Title: Proteins of extracellular vesicles released by Akkermansia muciniphila in culture [1-405 of 1217]

Akkermansia muciniphila is a mucin-degrading commensal bacterium of the human gut. Extracellular vesicles, membrane-bound particles shed by bacteria, were isolated from its culture medium and their proteins profiled. The study's interest was in how bacterial proteins reach host cells, notably a threonyl-tRNA synthetase proposed to modulate macrophages.

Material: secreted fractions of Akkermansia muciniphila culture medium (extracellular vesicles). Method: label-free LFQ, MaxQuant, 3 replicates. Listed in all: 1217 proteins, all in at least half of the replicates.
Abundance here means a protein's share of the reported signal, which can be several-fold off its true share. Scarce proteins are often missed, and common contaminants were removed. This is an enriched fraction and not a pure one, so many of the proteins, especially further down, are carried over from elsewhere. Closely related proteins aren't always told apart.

1. Amuc_1497 – Phage major capsid protein; 11000 ppm
2. Amuc_0468 – Transcriptional regulator, DeoR family; 9800 ppm
3. rplD – 50S ribosomal protein L4; 9600 ppm
4. Amuc_0059 – ATPase AAA-2 domain protein; 9500 ppm
5. Amuc_0355 – Secreted protein; 9300 ppm
6. rplI – 50S ribosomal protein L9; 9200 ppm
7. rplE – 50S ribosomal protein L5; 9200 ppm
8. rplY – Large ribosomal subunit protein bL25; 9000 ppm
9. tuf – Elongation factor Tu; 8900 ppm
10. rpsH – 30S ribosomal protein S8; 8800 ppm
11. rplA – 50S ribosomal protein L1; 8200 ppm
12. rplS – Large ribosomal subunit protein bL19; 8100 ppm
13. rplU – 50S ribosomal protein L21; 7900 ppm
14. rplC – Large ribosomal subunit protein uL3; 7500 ppm
15. prs – Ribose-phosphate pyrophosphokinase; 7400 ppm
16. clpB – Chaperone protein ClpB; 7300 ppm
17. rplR – 50S ribosomal protein L18; 7100 ppm
18. kbl – 2-amino-3-ketobutyrate coenzyme A ligase; 7100 ppm
19. rpsB – 30S ribosomal protein S2; 7100 ppm
20. groEL – Chaperonin GroEL; 6800 ppm
21. rpsI – 30S ribosomal protein S9; 6600 ppm
22. sucC – Succinate--CoA ligase [ADP-forming] subunit beta; 6300 ppm
23. rplJ – 50S ribosomal protein L10; 6200 ppm
24. rpsT – Small ribosomal subunit protein bS20; 6100 ppm
25. rplT – Large ribosomal subunit protein bL20; 6100 ppm
26. Amuc_0535 – Phosphoribosylformylglycinamidine synthase; 6000 ppm
27. Amuc_1125 – UDP-glucose 4-epimerase; 6000 ppm
28. Amuc_1781 – ATPase associated with various cellular activities AAA_3; 5800 ppm
29. clpP – ATP-dependent Clp protease proteolytic subunit; 5600 ppm
30. Amuc_0247 – 30S ribosomal protein S1; 5600 ppm
31. htpG – Chaperone protein HtpG; 5500 ppm
32. rpmB – Large ribosomal subunit protein bL28; 5500 ppm
33. recA – Protein RecA; 5500 ppm
34. rpsK – 30S ribosomal protein S11; 5500 ppm
35. Amuc_0705 – 2-oxoglutarate reductase; 5400 ppm
36. tsf – Elongation factor Ts; 5300 ppm
37. rplF – Large ribosomal subunit protein uL6; 5200 ppm
38. rplO – Large ribosomal subunit protein uL15; 5200 ppm
39. rplN – Large ribosomal subunit protein uL14; 5200 ppm
40. rpsE – 30S ribosomal protein S5; 5100 ppm
41. Amuc_0999 – Sigma 54 modulation protein/ribosomal protein S30EA; 5100 ppm
42. fabH – 3-oxoacyl-[acyl-carrier-protein] synthase 3; 5000 ppm
43. purC – Phosphoribosylaminoimidazole-succinocarboxamide synthase; 5000 ppm
44. secA – Protein translocase subunit SecA; 4900 ppm
45. rplV – Large ribosomal subunit protein uL22; 4800 ppm
46. rpoB – DNA-directed RNA polymerase subunit beta; 4700 ppm
47. Amuc_1310 – 17 kDa surface antigen; 4700 ppm
48. rpsJ – Small ribosomal subunit protein uS10; 4600 ppm
49. Amuc_1642 – Enoyl-[acyl-carrier-protein] reductase; 4500 ppm
50. rplM – Large ribosomal subunit protein uL13; 4500 ppm
51. rpoA – DNA-directed RNA polymerase subunit alpha; 4300 ppm
52. guaB – Inosine-5-monophosphate dehydrogenase; 4200 ppm
53. Amuc_2057 – Thioredoxin domain-containing protein; 4200 ppm
54. rpsD – Small ribosomal subunit protein uS4; 4200 ppm
55. rpsM – Small ribosomal subunit protein uS13; 4100 ppm
56. Amuc_1771 – Aminotransferase; 4100 ppm
57. rplB – Large ribosomal subunit protein uL2; 4100 ppm
58. Amuc_0523 – KpsF/GutQ family protein; 4000 ppm
59. rplL – Large ribosomal subunit protein bL12; 4000 ppm
60. argB – Acetylglutamate kinase; 4000 ppm
61. rpsC – Small ribosomal subunit protein uS3; 3900 ppm
62. Amuc_1480 – Peptidase S11 D-alanyl-D-alanine carboxypeptidase 1; 3800 ppm
63. fusA – Elongation factor G; 3700 ppm
64. Amuc_0544 – Tetratricopeptide TPR_2 repeat protein; 3700 ppm
65. Amuc_0809 – Acetolactate synthase; 3700 ppm
66. Amuc_1443 – Tetratricopeptide repeat protein; 3700 ppm
67. Amuc_1974 – Pyruvate, phosphate dikinase; 3600 ppm
68. rplK – Large ribosomal subunit protein uL11; 3500 ppm
69. nusA – Transcription termination/antitermination protein NusA; 3500 ppm
70. rpsN – Small ribosomal subunit protein uS14; 3500 ppm
71. rpsS – Small ribosomal subunit protein uS19; 3400 ppm
72. rpsL – Small ribosomal subunit protein uS12; 3400 ppm
73. rpoC – DNA-directed RNA polymerase subunit beta'; 3400 ppm
74. lysS – Lysine--tRNA ligase; 3400 ppm
75. Amuc_1976 – Sel1 domain protein repeat-containing protein; 3300 ppm
76. Amuc_1317 – Polymer-forming cytoskeletal protein; 3300 ppm
77. Amuc_0700 – Lipoprotein; 3300 ppm
78. Amuc_0127 – Transposase IS3/IS911 family protein; 3200 ppm
79. leuA – 2-isopropylmalate synthase; 3100 ppm
80. pyrG – CTP synthase; 3100 ppm
81. Amuc_0229 – Uncharacterized protein; 3000 ppm
82. Amuc_0533 – Uncharacterized protein; 3000 ppm
83. Amuc_0531 – GreA/GreB family elongation factor; 2900 ppm
84. Amuc_1190 – Alcohol dehydrogenase zinc-binding domain protein; 2900 ppm
85. rpsG – Small ribosomal subunit protein uS7; 2900 ppm
86. proS – Proline--tRNA ligase; 2900 ppm
87. Amuc_1970 – Vitamin B12-dependent ribonucleotide reductase; 2900 ppm
88. Amuc_1844 – PDZ/DHR/GLGF domain protein; 2900 ppm
89. pheT – Phenylalanine--tRNA ligase beta subunit; 2900 ppm
90. Amuc_0867 – Peptidase M42 family protein; 2900 ppm
91. Amuc_0356 – Lipoprotein; 2800 ppm
92. Amuc_0457 – AIR synthase; 2800 ppm
93. nusB – Transcription antitermination protein NusB; 2800 ppm
94. Amuc_0543 – Tetratricopeptide repeat protein; 2700 ppm
95. Amuc_0687 – Outer membrane autotransporter barrel domain protein; 2700 ppm
96. Amuc_0242 – Pseudouridine synthase; 2700 ppm
97. Amuc_0693 – MnmC-like methyltransferase domain-containing protein; 2700 ppm
98. Amuc_1264 – Polyprenyl synthetase; 2700 ppm
99. sucD – Succinate--CoA ligase; 2700 ppm
100. infB – Translation initiation factor IF-2; 2700 ppm
101. Amuc_1591 – Cytidyltransferase-related domain protein; 2600 ppm
102. Amuc_0872 – Acetylornithine and succinylornithine aminotransferase; 2600 ppm
103. Amuc_2119 – ATPase associated with various cellular activities AAA_3; 2600 ppm
104. pyrH – Uridylate kinase; 2500 ppm
105. Amuc_1426 – Uncharacterized protein; 2500 ppm
106. Amuc_2037 – Iron-sulfur cluster carrier protein; 2500 ppm
107. Amuc_0585 – Threonine ammonia-lyase; 2400 ppm
108. Amuc_0030 – APH domain-containing protein; 2400 ppm
109. Amuc_2025 – DEAD/DEAH box helicase domain protein; 2400 ppm
110. Amuc_0744 – Phospho-2-dehydro-3-deoxyheptonate aldolase; 2400 ppm
111. Amuc_0175 – PDZ/DHR/GLGF domain protein; 2400 ppm
112. Amuc_0176 – Peptidase S1 and S6 chymotrypsin/Hap; 2400 ppm
113. def – Peptide deformylase; 2300 ppm
114. Amuc_0223 – Phosphomethylpyrimidine kinase; 2300 ppm
115. lpxC – Multifunctional fusion protein; 2200 ppm
116. Amuc_1338 – Phage major capsid protein; 2200 ppm
117. Amuc_2155 – Uncharacterized protein; 2200 ppm
118. rplW – Large ribosomal subunit protein uL23; 2200 ppm
119. Amuc_2011 – Alanine racemase; 2200 ppm
120. Amuc_1789 – Molecular chaperone; 2200 ppm
121. Amuc_1321 – Alkyl hydroperoxide reductase/ Thiol specific antioxidant/ Mal allergen; 2200 ppm
122. ychF – Ribosome-binding ATPase YchF; 2100 ppm
123. gpmA – 2,3-bisphosphoglycerate-dependent phosphoglycerate mutase; 2100 ppm
124. trpB – Tryptophan synthase beta chain; 2100 ppm
125. clpX – ATP-dependent Clp protease ATP-binding subunit ClpX; 2100 ppm
126. rpsQ – 30S ribosomal protein S17; 2100 ppm
127. Amuc_1385 – Uncharacterized protein; 2100 ppm
128. coaD – Phosphopantetheine adenylyltransferase; 2100 ppm
129. Amuc_0552 – Indole-3-glycerol-phosphate synthase; 2100 ppm
130. Amuc_0058 – ATP:guanido phosphotransferase; 2000 ppm
131. Amuc_1500 – Polysaccharide deacetylase; 2000 ppm
132. Amuc_0372 – Glutamate decarboxylase; 2000 ppm
133. rpsF – Small ribosomal subunit protein bS6; 2000 ppm
134. Amuc_2163 – Sel1 domain protein repeat-containing protein; 2000 ppm
135. pheS – Phenylalanine--tRNA ligase alpha subunit; 2000 ppm
136. rho – Transcription termination factor Rho; 2000 ppm
137. Amuc_1603 – DUF3472 domain-containing protein; 1900 ppm
138. Amuc_1430 – 50S ribosomal protein L31; 1900 ppm
139. Amuc_1192 – Mannose-1-phosphate guanylyltransferase (GDP); 1900 ppm
140. Amuc_1965 – Aspartokinase; 1900 ppm
141. mreB – Cell shape-determining protein MreB; 1900 ppm
142. Amuc_1454 – Polymer-forming cytoskeletal protein; 1800 ppm
143. Amuc_1398 – Hydrogenase accessory protein HypB; 1800 ppm
144. Amuc_0254 – Xylose isomerase domain protein TIM barrel; 1800 ppm
145. Amuc_1704 – Uncharacterized protein; 1800 ppm
146. Amuc_1775 – Aldo/keto reductase; 1800 ppm
147. Amuc_1728 – Two component transcriptional regulator, winged helix family; 1800 ppm
148. aspS – Aspartate--tRNA(Asp/Asn) ligase; 1700 ppm
149. Amuc_1869 – Glycosyl transferase group 1; 1700 ppm
150. obg – GTPase Obg; 1700 ppm
151. der – GTPase Der; 1700 ppm
152. plsX – Phosphate acyltransferase; 1700 ppm
153. Amuc_1896 – Histone family protein DNA-binding protein; 1700 ppm
154. Amuc_0799 – Pyruvate flavodoxin/ferredoxin oxidoreductase domain protein; 1700 ppm
155. Amuc_1144 – Uncharacterized protein; 1700 ppm
156. murE – UDP-N-acetylmuramoyl-L-alanyl-D-glutamate--2,6-diaminopimelate ligase; 1700 ppm
157. valS – Valine--tRNA ligase; 1700 ppm
158. pyrR – Bifunctional protein PyrR; 1700 ppm
159. ribBA – Riboflavin biosynthesis protein RibBA; 1600 ppm
160. Amuc_1414 – Polysaccharide export protein; 1600 ppm
161. Amuc_0360 – Lipoprotein; 1600 ppm
162. Amuc_0777 – Short-chain dehydrogenase/reductase SDR; 1600 ppm
163. tig – Trigger factor; 1600 ppm
164. fcl – GDP-L-fucose synthase; 1600 ppm
165. ffh – Signal recognition particle protein; 1600 ppm
166. sigA – RNA polymerase sigma factor SigA; 1600 ppm
167. Amuc_0148 – Saccharopine dehydrogenase; 1500 ppm
168. Amuc_2079 – Protein-tyrosine-phosphatase; 1500 ppm
169. Amuc_0289 – PpiC-type peptidyl-prolyl cis-trans isomerase; 1500 ppm
170. efp – Elongation factor P; 1500 ppm
171. Amuc_0096 – Transcriptional regulator, TraR/DksA family; 1500 ppm
172. ilvC – Ketol-acid reductoisomerase (NADP(+)); 1500 ppm
173. Amuc_0885 – Dihydrolipoamide acetyltransferase component of pyruvate dehydrogenase complex; 1500 ppm
174. Amuc_0681 – UDP-N-acetylmuramate; 1500 ppm
175. map – Methionine aminopeptidase; 1500 ppm
176. Amuc_1868 – Glycoside hydrolase family 57; 1500 ppm
177. Amuc_2058 – Uncharacterized protein; 1500 ppm
178. Amuc_0676 – 3-deoxy-8-phosphooctulonate synthase; 1500 ppm
179. Amuc_0729 – Aminoglycoside phosphotransferase; 1500 ppm
180. Amuc_0284 – Uncharacterized protein; 1400 ppm
181. Amuc_0487 – FeS assembly ATPase SufC; 1400 ppm
182. asd – Aspartate-semialdehyde dehydrogenase; 1400 ppm
183. Amuc_0435 – Uncharacterized protein; 1400 ppm
184. Amuc_1572 – Citrate synthase; 1400 ppm
185. infC – Translation initiation factor IF-3; 1400 ppm
186. Amuc_0896 – Uroporphyrinogen III methylase; 1400 ppm
187. Amuc_1412 – Uncharacterized protein; 1400 ppm
188. rbfA – Ribosome-binding factor A; 1400 ppm
189. hisC – Histidinol-phosphate aminotransferase; 1400 ppm
190. Amuc_2013 – O-acetylhomoserine/O-acetylserine sulfhydrylase; 1400 ppm
191. queC – 7-cyano-7-deazaguanine synthase; 1400 ppm
192. Amuc_1850 – Alanine racemase; 1400 ppm
193. Amuc_1219 – Uncharacterized protein; 1400 ppm
194. Amuc_1456 – Uncharacterized protein; 1300 ppm
195. Amuc_1176 – TIGR01777 family protein; 1300 ppm
196. Amuc_0166 – Twitching motility protein; 1300 ppm
197. dnaJ – Chaperone protein DnaJ; 1300 ppm
198. Amuc_0174 – Uncharacterized protein; 1300 ppm
199. rplQ – Large ribosomal subunit protein bL17; 1300 ppm
200. Amuc_1769 – Non-specific serine/threonine protein kinase; 1300 ppm
201. Amuc_0520 – Uncharacterized protein; 1300 ppm
202. Amuc_1569 – Uncharacterized protein; 1300 ppm
203. Amuc_1122 – Sulfate transporter/antisigma-factor antagonist STAS; 1300 ppm
204. ribH – 6,7-dimethyl-8-ribityllumazine synthase; 1200 ppm
205. Amuc_0147 – Thioredoxin domain; 1200 ppm
206. dnaX – DNA polymerase III subunit gamma/tau; 1200 ppm
207. rpsP – Small ribosomal subunit protein bS16; 1200 ppm
208. Amuc_0590 – ROK family protein; 1200 ppm
209. Amuc_2099 – Uncharacterized protein; 1200 ppm
210. Amuc_0378 – Redoxin domain protein; 1200 ppm
211. hisG – ATP phosphoribosyltransferase; 1200 ppm
212. Amuc_2153 – Uncharacterized protein; 1200 ppm
213. Amuc_0394 – Prepilin-type N-terminal cleavage/methylation domain-containing protein; 1200 ppm
214. Amuc_1631 – Carboxyl-terminal protease; 1200 ppm
215. Amuc_1008 – Glycoside hydrolase family 31; 1200 ppm
216. Amuc_0947 – Biotin/lipoyl attachment domain-containing protein; 1200 ppm
217. Amuc_1185 – LL-diaminopimelate aminotransferase; 1200 ppm
218. Amuc_0918 – FolC bifunctional protein; 1200 ppm
219. Amuc_1656 – Uncharacterized protein; 1200 ppm
220. Amuc_1435 – UDP-glucose 6-dehydrogenase; 1200 ppm
221. ftsA – Cell division protein FtsA; 1200 ppm
222. Amuc_1595 – ExsB family protein; 1100 ppm
223. Amuc_2133 – Uncharacterized protein; 1100 ppm
224. Amuc_0877 – DNA repair protein RecN; 1100 ppm
225. Amuc_1223 – Orotidine-5-phosphate decarboxylase; 1100 ppm
226. Amuc_2020 – LAO/AO transport system ATPase; 1100 ppm
227. Amuc_0967 – RNP-1 like RNA-binding protein; 1100 ppm
228. Amuc_0464 – Uncharacterized protein; 1100 ppm
229. msrB – Multifunctional fusion protein; 1100 ppm
230. lpxD – UDP-3-O-acylglucosamine N-acyltransferase; 1100 ppm
231. Amuc_1274 – Uncharacterized protein; 1100 ppm
232. Amuc_0237 – Arsenate reductase and related; 1100 ppm
233. Amuc_2129 – Nickel-dependent hydrogenase large subunit; 1100 ppm
234. rpmA – Large ribosomal subunit protein bL27; 1100 ppm
235. asnS – Asparagine--tRNA ligase; 1100 ppm
236. Amuc_1411 – Uncharacterized protein; 1100 ppm
237. Amuc_1393 – 8-amino-7-oxononanoate synthase; 1100 ppm
238. Amuc_1499 – Putative sigma E regulatory protein, MucB/RseB; 1100 ppm
239. Amuc_1309 – Aldose 1-epimerase; 1100 ppm
240. Amuc_0722 – GTP-binding protein TypA; 1100 ppm
241. Amuc_0121 – Sulfatase; 1100 ppm
242. mdh – Malate dehydrogenase; 1100 ppm
243. Amuc_2173 – Redoxin domain protein; 1000 ppm
244. Amuc_0140 – Tyrosine--tRNA ligase; 1000 ppm
245. Amuc_1586 – Type II secretion system protein E; 1000 ppm
246. Amuc_1417 – Glyceraldehyde-3-phosphate dehydrogenase; 1000 ppm
247. Amuc_0721 – Fructose-bisphosphate aldolase; 1000 ppm
248. Amuc_2166 – Oxidoreductase domain protein; 1000 ppm
249. Amuc_1011 – DUF2589 domain-containing protein; 1000 ppm
250. rsmA – Ribosomal RNA small subunit methyltransferase A; 1000 ppm
251. Amuc_0514 – Peptidoglycan glycosyltransferase; 1000 ppm
252. Amuc_0133 – ParB-like partition protein; 1000 ppm
253. Amuc_0467 – Nudix hydrolase domain-containing protein; 1000 ppm
254. Amuc_0026 – Glycosyl hydrolase family 98 putative carbohydrate-binding module domain-containing protein; 1000 ppm
255. Amuc_1944 – 6-phosphogluconate dehydrogenase NAD-binding; 990 ppm
256. truB – tRNA pseudouridine synthase B; 980 ppm
257. Amuc_2034 – Methylmalonyl-CoA carboxytransferase; 980 ppm
258. Amuc_0281 – Histone family protein DNA-binding protein; 980 ppm
259. Amuc_0886 – Transketolase central region; 970 ppm
260. Amuc_0750 – Phosphoesterase RecJ domain protein; 970 ppm
261. nusG – Transcription termination/antitermination protein NusG; 970 ppm
262. Amuc_0425 – Signal recognition particle-docking protein FtsY; 960 ppm
263. thiE – Thiamine-phosphate synthase; 960 ppm
264. ruvC – Crossover junction endodeoxyribonuclease RuvC; 940 ppm
265. Amuc_0882 – Late embryogenesis abundant protein; 940 ppm
266. leuS – Leucine--tRNA ligase; 940 ppm
267. Amuc_1622 – Lipoprotein; 930 ppm
268. Amuc_2087 – Alpha-1,2-fucosyltransferase; 930 ppm
269. Amuc_1913 – Type I restriction enzyme R Protein; 930 ppm
270. proB – Glutamate 5-kinase; 920 ppm
271. Amuc_0209 – dTDP-glucose 4,6-dehydratase; 920 ppm
272. Amuc_2136 – Beta-hexosaminidase Amuc_2136; 910 ppm
273. Amuc_0738 – GMP synthase (glutamine-hydrolyzing); 910 ppm
274. Amuc_1650 – Acetolactate synthase; 910 ppm
275. purH – Bifunctional purine biosynthesis protein PurH; 910 ppm
276. carB – Carbamoyl-phosphate synthase large chain; 910 ppm
277. Amuc_0052 – Hyalurononglucosaminidase; 910 ppm
278. Amuc_0094 – Ribosomal protein S18; 900 ppm
279. trpS – Tryptophan--tRNA ligase; 900 ppm
280. Amuc_1177 – Lipocalin family protein; 900 ppm
281. Amuc_0290 – Glycoside hydrolase family 2 sugar binding; 900 ppm
282. Amuc_2039 – (R)-citramalate synthase; 880 ppm
283. Amuc_1964 – Homoserine dehydrogenase; 880 ppm
284. rnc – Ribonuclease 3; 880 ppm
285. Amuc_0791 – Radical SAM domain protein; 880 ppm
286. Amuc_0478 – PPK2 domain-containing protein; 880 ppm
287. Amuc_0984 – 4Fe-4S ferredoxin iron-sulfur binding domain protein; 870 ppm
288. Amuc_1686 – Beta-galactosidase; 870 ppm
289. Amuc_1594 – NCAIR mutase (PurE)-related protein-like protein; 870 ppm
290. pth – Peptidyl-tRNA hydrolase; 860 ppm
291. Amuc_0452 – DEAD/DEAH box helicase domain protein; 860 ppm
292. Amuc_1102 – Uncharacterized protein; 850 ppm
293. Amuc_2075 – Uncharacterized protein; 850 ppm
294. purL – Phosphoribosylformylglycinamidine synthase subunit PurL; 840 ppm
295. Amuc_0898 – DNA topoisomerase; 840 ppm
296. adk – Adenylate kinase; 840 ppm
297. dxs – 1-deoxy-D-xylulose-5-phosphate synthase; 840 ppm
298. Amuc_0335 – ABC transporter related; 840 ppm
299. Amuc_2017 – Uncharacterized phage-associated protein-like protein; 830 ppm
300. Amuc_0852 – Thioredoxin family protein; 830 ppm
301. Amuc_1743 – Uncharacterized protein; 830 ppm
302. Amuc_1138 – Uncharacterized protein; 820 ppm, detected in 2 of 3
303. Amuc_0985 – Succinate dehydrogenase or fumarate reductase, flavoprotein subunit; 820 ppm
304. Amuc_1575 – DEAD/DEAH box helicase domain protein; 810 ppm
305. Amuc_1571 – Peptidase M22 glycoprotease; 800 ppm
306. panC – Pantothenate synthetase; 800 ppm
307. Amuc_0327 – Antitoxin SocA-like Panacea domain-containing protein; 800 ppm
308. lepA – Elongation factor 4; 790 ppm
309. Amuc_1504 – AMP nucleosidase; 780 ppm
310. Amuc_1635 – Thioredoxin domain-containing protein; 780 ppm
311. Amuc_0079 – Cobyrinic acid ac-diamide synthase; 760 ppm
312. aroE – Shikimate dehydrogenase (NADP(+)); 760 ppm
313. Amuc_1428 – Phosphate acetyltransferase; 750 ppm
314. Amuc_1404 – Sel1 domain protein repeat-containing protein; 750 ppm
315. Amuc_1080 – RNA methyltransferase, TrmH family, group 3; 750 ppm
316. Amuc_1055 – Methylenetetrahydrofolate reductase; 750 ppm
317. Amuc_0071 – Universal stress protein; 750 ppm
318. Amuc_0718 – HAD-superfamily hydrolase, subfamily IA, variant 1; 750 ppm
319. Amuc_0476 – Uncharacterized protein; 740 ppm
320. hisF – Imidazole glycerol phosphate synthase subunit HisF; 740 ppm
321. Amuc_1507 – Malonyl CoA-acyl carrier protein transacylase; 730 ppm
322. rplP – Large ribosomal subunit protein uL16; 730 ppm
323. pyrE – Orotate phosphoribosyltransferase; 730 ppm
324. ruvA – Holliday junction ATP-dependent DNA helicase RuvA; 730 ppm
325. Amuc_0495 – Uncharacterized protein; 730 ppm
326. hldE – Bifunctional protein HldE; 730 ppm
327. Amuc_1585 – Type II secretion system protein E; 730 ppm
328. fmt – Methionyl-tRNA formyltransferase; 720 ppm
329. tsaD – tRNA N6-adenosine threonylcarbamoyltransferase; 720 ppm
330. Amuc_1908 – Uncharacterized protein; 710 ppm
331. Amuc_0669 – 2-alkenal reductase; 710 ppm
332. uvrB – UvrABC system protein B; 710 ppm
333. Amuc_1149 – Uncharacterized protein; 710 ppm
334. Amuc_0152 – Tubulin/FtsZ GTPase; 700 ppm
335. Amuc_0338 – Uncharacterized protein; 700 ppm
336. Amuc_0576 – Peptidase M16 domain protein; 700 ppm
337. Amuc_1402 – Hydrogenase expression/formation protein HypE; 690 ppm
338. Amuc_1891 – Uncharacterized protein; 690 ppm
339. thiG – Thiazole synthase; 690 ppm
340. Amuc_1225 – Pyrophosphate phospho-hydrolase; 680 ppm
341. Amuc_0680 – Haloacid dehalogenase-like hydrolase; 680 ppm
342. Amuc_0200 – Methylmalonyl-CoA epimerase; 680 ppm
343. Amuc_0679 – ABC transporter related; 670 ppm
344. ppk – Polyphosphate kinase; 670 ppm
345. Amuc_0269 – Threonylcarbamoyl-AMP synthase; 670 ppm
346. gyrB – DNA gyrase subunit B; 670 ppm
347. rsmH – Ribosomal RNA small subunit methyltransferase H; 660 ppm
348. Amuc_0593 – Phospholipid/glycerol acyltransferase; 660 ppm
349. Amuc_2077 – Polysaccharide export protein; 650 ppm
350. Amuc_1764 – YqgE/AlgH family protein; 650 ppm
351. Amuc_1825 – Hemolysin A; 650 ppm
352. hldD – ADP-L-glycero-D-manno-heptose-6-epimerase; 650 ppm
353. Amuc_1282 – Peptidyl-prolyl cis-trans isomerase; 650 ppm
354. Amuc_0537 – Peptidase M42 family protein; 640 ppm
355. Amuc_1996 – Peptidase M15C domain-containing protein; 640 ppm
356. serS – Serine--tRNA ligase; 640 ppm
357. Amuc_1774 – Glycine--tRNA ligase; 630 ppm
358. Amuc_0391 – Peptidase M23; 630 ppm
359. Amuc_0025 – Tetratricopeptide TPR_2 repeat protein; 620 ppm
360. rpsO – Small ribosomal subunit protein uS15; 620 ppm
361. Amuc_0099 – Phosphodiesterase, MJ0936 family; 610 ppm
362. Amuc_0909 – 3-phosphate/5-hydroxy nucleic acid ligase; 610 ppm
363. Amuc_0996 – ABC transporter related; 610 ppm
364. Amuc_0690 – Peptidase_C39_2 domain-containing protein; 610 ppm
365. tpiA – Triosephosphate isomerase; 600 ppm
366. Amuc_0316 – TPR repeat-containing protein; 600 ppm
367. Amuc_0341 – Lipoprotein; 600 ppm, detected in 2 of 3
368. hflX – GTPase HflX; 600 ppm
369. Amuc_0697 – Beta-glucanase; 600 ppm
370. Amuc_1217 – Lipoprotein; 600 ppm
371. menB – 1,4-dihydroxy-2-naphthoyl-CoA synthase; 600 ppm
372. Amuc_1409 – PepSY_like domain-containing protein; 600 ppm
373. Amuc_1714 – Histidinol dehydrogenase; 590 ppm
374. Amuc_0366 – Transcriptional regulator, NifA subfamily, Fis Family; 590 ppm
375. rpsU – Small ribosomal subunit protein bS21; 590 ppm
376. Amuc_0949 – Peptidyl-prolyl cis-trans isomerase; 590 ppm
377. Amuc_1972 – Adenine DNA glycosylase; 590 ppm
378. Amuc_1703 – Ferritin; 580 ppm, detected in 2 of 3
379. leuB – 3-isopropylmalate dehydrogenase; 580 ppm
380. Amuc_0459 – RNA polymerase, sigma-24 subunit, ECF subfamily; 580 ppm
381. Amuc_1473 – Uncharacterized protein; 580 ppm
382. Amuc_1859 – 2-dehydropantoate 2-reductase; 580 ppm
383. Amuc_1286 – DNA topoisomerase (ATP-hydrolyzing); 580 ppm
384. Amuc_1032 – Beta-N-acetylhexosaminidase; 580 ppm
385. Amuc_1522 – Type III restriction protein res subunit; 580 ppm
386. Amuc_1726 – NAD-dependent epimerase/dehydratase; 580 ppm
387. Amuc_0913 – Corrinoid adenosyltransferase; 570 ppm
388. pfp – Pyrophosphate--fructose 6-phosphate 1-phosphotransferase; 570 ppm
389. Amuc_0260 – Redoxin domain protein; 570 ppm
390. gcvT – Aminomethyltransferase; 570 ppm
391. Amuc_1193 – Isoprenyl transferase; 570 ppm
392. ligA – DNA ligase; 560 ppm
393. Amuc_2089 – Glycosyl transferase group 1; 560 ppm
394. trmB – tRNA (guanine-N(7)-)-methyltransferase; 560 ppm
395. Amuc_0111 – Dihydroorotase, multifunctional complex type; 560 ppm
396. Amuc_1487 – Aminotransferase class I and II; 560 ppm
397. hisH – Imidazole glycerol phosphate synthase subunit HisH; 560 ppm
398. Amuc_0216 – Enterotoxin; 550 ppm
399. Amuc_0811 – DNA polymerase III, delta subunit; 550 ppm
400. Amuc_0089 – DUF488 domain-containing protein; 550 ppm
401. dnaK – Chaperone protein DnaK; 550 ppm
402. Amuc_1517 – RNA polymerase, sigma-24 subunit, ECF subfamily; 540 ppm
403. Amuc_0454 – SASA domain-containing protein; 540 ppm
404. Amuc_2159 – D-ribose pyranase; 540 ppm
405. Amuc_2081 – Glycosyl transferase family 2; 540 ppm

Ribosomal proteins of both subunits are among the most abundant, along with elongation factors and chaperones such as ClpB, GroEL and HtpG. This points to cytoplasmic content captured in the vesicles. A phage major capsid protein ranks first, which suggests that phage particles co-purify with the vesicles. Values are each protein's share of total protein intensity in the sample, not absolute amounts.